Title: TG 16:0_18:1_18:1;O

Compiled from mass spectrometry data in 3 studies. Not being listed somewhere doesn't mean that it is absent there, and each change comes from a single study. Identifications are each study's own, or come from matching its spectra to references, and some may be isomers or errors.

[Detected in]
whole body (Haemonchus contortus)  1 study
lung airways (Mus musculus)  1 study
liver (Mus musculus)  1 study
liver tumor (Mus musculus)  1 study

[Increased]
microdissected lung airways of adult male BALB/c mice; ozone vs filtered air, saline-sensitized: 1.9× (n=8)